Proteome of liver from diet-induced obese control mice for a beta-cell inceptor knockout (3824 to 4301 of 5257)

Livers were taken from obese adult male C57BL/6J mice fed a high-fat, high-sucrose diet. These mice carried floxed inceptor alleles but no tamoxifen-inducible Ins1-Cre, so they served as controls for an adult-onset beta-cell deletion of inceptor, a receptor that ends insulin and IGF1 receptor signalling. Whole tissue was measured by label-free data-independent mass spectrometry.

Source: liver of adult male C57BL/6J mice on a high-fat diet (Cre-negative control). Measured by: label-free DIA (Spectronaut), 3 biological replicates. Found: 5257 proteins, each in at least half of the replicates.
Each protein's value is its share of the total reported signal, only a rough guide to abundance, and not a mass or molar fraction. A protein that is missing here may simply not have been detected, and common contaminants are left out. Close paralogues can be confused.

Slc2a9: 15 ppm; Ubr3: 15 ppm; Enpp6: 15 ppm; Skt: 15 ppm; Cers2: 15 ppm; Rela: 15 ppm; Tmem109: 15 ppm; Ssb: 15 ppm; Etnk2: 15 ppm; Dgkz: 15 ppm; Lama5: 15 ppm; Nop10: 15 ppm; Fchsd2: 15 ppm, seen in 2 of 3; Rabepk: 15 ppm; Fhod1: 15 ppm; Ykt6: 15 ppm.
Gbp2: 15 ppm; Phospho1: 15 ppm; Pcsk6: 15 ppm; Mrpl9: 15 ppm; Smyd2: 15 ppm; Hpn: 15 ppm; Ctdsp1: 15 ppm; Prmt5: 15 ppm; Ndufa6: 15 ppm; Map2k7: 15 ppm; Ipmk: 14 ppm; Rhob: 14 ppm; Plcb1: 14 ppm, seen in 2 of 3; Gigyf2: 14 ppm; Slc38a3: 14 ppm, seen in 2 of 3; Ndrg3: 14 ppm.
Paox: 14 ppm; Dio1: 14 ppm; Ric8a: 14 ppm; Nop16: 14 ppm; Srsf6: 14 ppm; Ddx51: 14 ppm; Fhit: 14 ppm; Hdac2: 14 ppm; Scaf4: 14 ppm; Itga6: 14 ppm; Rnmt: 14 ppm; Atp8a1: 14 ppm; Pip4k2c: 14 ppm; Xiap: 14 ppm; Sun2: 14 ppm; Sumf1: 14 ppm.
Stxbp3: 14 ppm; Wdfy3: 14 ppm; Gnpda1: 14 ppm; Iglc1: 14 ppm; Nudt16l1: 14 ppm; Ppp1r12b: 14 ppm; Ublcp1: 14 ppm; Klc2: 14 ppm; Arhgef11: 14 ppm; Rbm33: 14 ppm; Ktn1: 14 ppm; Ero1b: 14 ppm; Asah2: 14 ppm; Aamp: 14 ppm; Znf219: 14 ppm; Rnf126: 14 ppm.
Coro2b: 14 ppm; Pltp: 14 ppm, seen in 2 of 3; Map1a: 14 ppm, seen in 2 of 3; Adap1: 14 ppm, seen in 2 of 3; Tiam2: 14 ppm; Tfam: 14 ppm; Aqr: 14 ppm; Acot9: 14 ppm; Klc4: 14 ppm; Dpep1: 14 ppm; Cep97: 14 ppm; Csnk2a2: 14 ppm; Vps33a: 14 ppm; Celf2: 14 ppm; Dnaaf5: 14 ppm; Tmed2: 14 ppm.
Ttc39b: 14 ppm; Dgkq: 14 ppm; Postn: 14 ppm, seen in 2 of 3; Atp6v1g1: 14 ppm; Swap70: 14 ppm; Seh1l: 14 ppm; Erg28: 14 ppm; Usp6nl: 14 ppm; Eif3j1/Eif3j2: 14 ppm; Ankhd1: 14 ppm; Thoc3: 14 ppm; Tubgcp4: 14 ppm; Oard1: 14 ppm; Wwox: 14 ppm; Ggt5: 14 ppm; Mcm6: 14 ppm.
Myl9: 14 ppm; Mcur1: 14 ppm; Dsc2: 14 ppm; Top3b: 14 ppm; Frmd4b: 14 ppm; Nedd8: 14 ppm; Rab8a: 14 ppm; Smad4: 14 ppm; Chst13: 14 ppm; Cdk4: 14 ppm; Ankmy2: 14 ppm; Heatr5a: 14 ppm; Exoc7: 14 ppm; Ank3: 14 ppm; Mff: 14 ppm; Traf6: 14 ppm.
Larp4: 14 ppm; Trim56: 14 ppm; Ube2k: 14 ppm; Rbm7: 14 ppm; Slc22a4: 14 ppm; Tomm5: 14 ppm; Nrbp1: 14 ppm; Qpctl: 14 ppm; Cops4: 14 ppm; Fn3krp: 13 ppm; Msrb3: 13 ppm; Zpr1: 13 ppm; Sf1: 13 ppm; Gimap8: 13 ppm; Dhrs11: 13 ppm; Lipc: 13 ppm.
Edc3: 13 ppm; Oxsr1: 13 ppm; Ppp3r1: 13 ppm, seen in 2 of 3; Nat8f7/Nat8f3: 13 ppm; Arhgef12: 13 ppm; Dpy19l1: 13 ppm; Rnf149: 13 ppm; Mapre2: 13 ppm; Larp1b: 13 ppm; Phldb2: 13 ppm; Myef2: 13 ppm; Hars2: 13 ppm; Gnl1: 13 ppm; Mre11: 13 ppm, seen in 2 of 3; Bltp1: 13 ppm; Zfp36l1: 13 ppm.
Cd5l: 13 ppm; Chn2: 13 ppm; Mylk: 13 ppm; H1-5: 13 ppm; Ufsp1: 13 ppm; Gm20547: 13 ppm; Map3k5: 13 ppm; Trmt10c: 13 ppm; Dync1li2: 13 ppm; Svs4: 13 ppm, seen in 2 of 3; Akap9: 13 ppm; Scamp1: 13 ppm; Pisd: 13 ppm; Tle1: 13 ppm; Tmem143: 13 ppm, seen in 2 of 3; Ddx39a: 13 ppm.
Gdap2: 13 ppm; Prcp: 13 ppm; Adprs: 13 ppm; Bco2: 13 ppm; Palld: 13 ppm; Anapc4: 13 ppm; Dmxl2: 13 ppm; Nfix: 13 ppm; Ncam2: 13 ppm, seen in 2 of 3; Plekha7: 13 ppm; Tbc1d15: 13 ppm; Cebpz: 13 ppm; Mcm3ap: 13 ppm; Ate1: 13 ppm; Usp40: 13 ppm; Ctps1: 13 ppm.
Maip1: 13 ppm; Stoml2: 13 ppm; Rbm3: 13 ppm; Vmp1: 13 ppm; Palmd: 13 ppm; Map3k20: 13 ppm; Rock2: 13 ppm; Glce: 13 ppm; Rabep1: 12 ppm; Wdr7: 12 ppm; Golga3: 12 ppm; Adcy6: 12 ppm; Sf3b2: 12 ppm; Scaf11: 12 ppm; Tmsb4x: 12 ppm; Ankzf1: 12 ppm.
Znf638: 12 ppm; Itga9: 12 ppm; Bin2: 12 ppm; Unc45a: 12 ppm; Zcchc24: 12 ppm; Exosc6: 12 ppm; App: 12 ppm; Inpp1: 12 ppm; Ppara: 12 ppm; Wipi1: 12 ppm; Lyar: 12 ppm; Mical1: 12 ppm; Zfand6: 12 ppm; Camlg: 12 ppm; Gsk3a: 12 ppm; Usp8: 12 ppm.
Pde12: 12 ppm; Igfbp4: 12 ppm; Snx19: 12 ppm; Txnrd3: 12 ppm; Trrap: 12 ppm; Cd82: 12 ppm; Rras2: 12 ppm; Znf281: 12 ppm; Dut: 12 ppm, seen in 2 of 3; Elmod2: 12 ppm; Nsun6: 12 ppm; Nos1ap: 12 ppm; Snrk: 12 ppm; Zbtb11: 12 ppm; Ppp1r2: 12 ppm; Tdrd7: 12 ppm, seen in 2 of 3.
Pelo: 12 ppm; Ppp4r1: 12 ppm; Tm9sf2: 12 ppm; Map3k4: 12 ppm; Golga5: 12 ppm; Slc9a1: 12 ppm; Ubxn7: 12 ppm, seen in 2 of 3; Ahcyl2: 12 ppm; Med23: 12 ppm; Pex14: 12 ppm; Pld4: 12 ppm; Bnip1: 12 ppm; Wdr37: 12 ppm; Rpap3: 12 ppm; Pglyrp2: 12 ppm; Fkbp15: 12 ppm.
Dnajc16: 12 ppm; Camsap3: 12 ppm; MGI:2145422: 12 ppm; Fyco1: 12 ppm; Pfdn6: 12 ppm; Arhgap10: 12 ppm; Stom: 12 ppm; Mrpl43: 12 ppm; Adar: 12 ppm; Armh3: 12 ppm; Smc3: 12 ppm; Fmr1: 12 ppm; Bag4: 12 ppm, seen in 2 of 3; Cotl1: 12 ppm; Hcls1: 12 ppm; Git1: 12 ppm.
Vps13a: 12 ppm; Igkv6-13: 12 ppm, seen in 2 of 3; Pex12: 12 ppm; Sdr42e1: 12 ppm; Chchd5: 12 ppm; Ptpra: 12 ppm; Prpsap2: 12 ppm; Map4k2: 12 ppm; Dnajb9: 12 ppm; Ddx18: 12 ppm; Pttg1ip: 12 ppm, seen in 2 of 3; Rbm25: 12 ppm; Urb1: 12 ppm; Usp34: 12 ppm; Mark2: 12 ppm; Vgll4: 12 ppm.
Med8: 12 ppm; Ddx56: 12 ppm; Ttn: 12 ppm; Thbs1: 12 ppm; Hmgn2: 12 ppm; Fig4: 12 ppm; F13b: 12 ppm; Amph: 12 ppm, seen in 2 of 3; Elp5: 12 ppm; Borcs5: 11 ppm; Cc2d1a: 11 ppm; Ogfod1: 11 ppm; Camk2g: 11 ppm, seen in 2 of 3; Dis3l: 11 ppm; Rbm42: 11 ppm; Trappc10: 11 ppm.
Rptor: 11 ppm; Sae1: 11 ppm; Cbr3: 11 ppm; Phgdh: 11 ppm, seen in 2 of 3; Nat9: 11 ppm; Itgb3: 11 ppm; Arhgap42: 11 ppm; Rhag: 11 ppm; Hdac3: 11 ppm; Pik3c3: 11 ppm; Ube3b: 11 ppm; Gtpbp1: 11 ppm; Lamtor3: 11 ppm, seen in 2 of 3; Cmtr1: 11 ppm; Bcas3: 11 ppm; Trim21: 11 ppm.
Homer1: 11 ppm; Slc23a2: 11 ppm, seen in 2 of 3; Eml1: 11 ppm; Sptb: 11 ppm; Pelp1: 11 ppm; Stag1: 11 ppm; Slc17a2: 11 ppm; Tra2b: 11 ppm; M6pr: 11 ppm; Stam2: 11 ppm, seen in 2 of 3; Htatsf1: 11 ppm; Cnnm2: 11 ppm; Klhl22: 11 ppm; Rab4a: 11 ppm; Xrn1: 11 ppm; Ctu2: 11 ppm.
Sgce: 11 ppm, seen in 2 of 3; Meak7: 11 ppm; Mlip: 11 ppm, seen in 2 of 3; Urb2: 11 ppm; Mkrn1: 11 ppm; Ylpm1: 11 ppm; Utp4: 11 ppm; Paxbp1: 11 ppm; Vps28: 11 ppm, seen in 2 of 3; Dock8: 11 ppm; Kifbp: 11 ppm; Tsc1: 11 ppm; Hmga1: 11 ppm; Psat1: 11 ppm; Nudcd2: 11 ppm; Znfx1: 11 ppm.
Ppp1r13b: 11 ppm; Cdc37l1: 11 ppm; Cnot4: 11 ppm; Zfx: 11 ppm; Ttc7b: 11 ppm; Epn1: 11 ppm; Bin1: 11 ppm; Usp32: 11 ppm; Cyp46a1: 11 ppm, seen in 2 of 3; Rbm12b2/Rbm12b1: 11 ppm; Clasp1: 11 ppm; Afg2a: 11 ppm; Ralbp1: 11 ppm; Wdr77: 11 ppm; Mlst8: 11 ppm; Nudt5: 11 ppm.
Stard7: 11 ppm; Emd: 11 ppm; MGI:2138299: 11 ppm; Efemp1: 11 ppm; Plekhm1: 11 ppm; Bms1: 11 ppm; Ttc33: 11 ppm; Ilvbl: 11 ppm; Cd44: 11 ppm; Plcl2: 11 ppm; Ighv6-3: 11 ppm, seen in 2 of 3; Pggt1b: 11 ppm; Fgd5: 11 ppm; Cfap36: 11 ppm; Tyk2: 11 ppm; Dock5: 11 ppm.
Fbln1: 11 ppm, seen in 2 of 3; Mmp19: 11 ppm; Slc6a6: 11 ppm; Stx17: 11 ppm; Dmxl1: 11 ppm; Ndufaf6: 11 ppm; Epg5: 11 ppm; Gsk3b: 11 ppm; Gtf3c4: 11 ppm; Zdhhc5: 11 ppm; Ndufaf5: 11 ppm; Riox2: 11 ppm; Lsm4: 11 ppm; Smg1: 11 ppm; Taok2: 11 ppm; Tgfb1i1: 11 ppm.
Siglec1: 11 ppm; Xpo4: 11 ppm; Serpinb6: 11 ppm; Znf512: 10 ppm; Polr2c: 10 ppm; Rufy1: 10 ppm; Fbxl15: 10 ppm; Alg13: 10 ppm; Kctd12b: 10 ppm, seen in 2 of 3; Cpa1: 10 ppm; Ythdc2: 10 ppm; Rab22a: 10 ppm; Txndc11: 10 ppm; Stambp: 10 ppm; Trim12c: 10 ppm; Pam: 10 ppm, seen in 2 of 3.
Slc33a1: 10 ppm; Naa30: 10 ppm; Hectd1: 10 ppm; Ncor2: 10 ppm; Tmem43: 10 ppm; Cdkn2aip: 10 ppm; Rbmxl1: 10 ppm; Gcgr: 10 ppm; Naaa: 10 ppm; Ston2: 10 ppm; Smarcc1: 10 ppm; Mgst3: 10 ppm; Gvin1: 10 ppm; Tmed3: 10 ppm; Txlng: 10 ppm; Snap23: 10 ppm.
Ncoa5: 10 ppm; Mars2: 10 ppm; Gnpat: 10 ppm; Ntm: 10 ppm; Pik3cb: 10 ppm, seen in 2 of 3; Tbc1d22b: 10 ppm; Stx16: 10 ppm; Ino80: 10 ppm; Snrpb2: 10 ppm; Pnliprp1: 10 ppm; Gar1: 10 ppm; Aamdc: 10 ppm; Myo1e: 10 ppm; Asap1: 10 ppm; Dhx57: 10 ppm, seen in 2 of 3; Mtmr12: 10 ppm.
Agt: 10 ppm, seen in 2 of 3; Trim33: 10 ppm; Tsg101: 10 ppm; Scyl3: 10 ppm; Mkrn2: 10 ppm; Ubl4a: 10 ppm; Egln1: 10 ppm; Ripor1: 10 ppm, seen in 2 of 3; Slc43a1: 10 ppm; Efnb1: 10 ppm, seen in 2 of 3; Ago1: 10 ppm; Sox9: 9.9 ppm, seen in 2 of 3; Zswim8: 9.9 ppm; Proz: 9.9 ppm; Grk2: 9.9 ppm; Serpinb8: 9.9 ppm.
Smchd1: 9.9 ppm; Stx2: 9.9 ppm; Kif2a: 9.9 ppm; Dcun1d2: 9.8 ppm; Exoc6b: 9.8 ppm; Golga1: 9.8 ppm; Mtss1: 9.8 ppm; Dtd1: 9.8 ppm; Ephb3: 9.8 ppm; Cadm1: 9.8 ppm; Mst1: 9.8 ppm; Nanp: 9.8 ppm; Anapc5: 9.8 ppm; Cdkn1b: 9.8 ppm; 5730455P16Rik: 9.8 ppm; Slain2: 9.8 ppm.
Mycbp2: 9.8 ppm; Camk1: 9.8 ppm; Ncdn: 9.8 ppm, seen in 2 of 3; Mcm7: 9.8 ppm; Ankle2: 9.8 ppm; Slc25a19: 9.7 ppm; Arhgap35: 9.7 ppm; Ubl3: 9.7 ppm; Mrpl30: 9.7 ppm; Ints1: 9.7 ppm; Hgfac: 9.7 ppm; Smad2: 9.7 ppm; Immt: 9.7 ppm; Alcam: 9.7 ppm.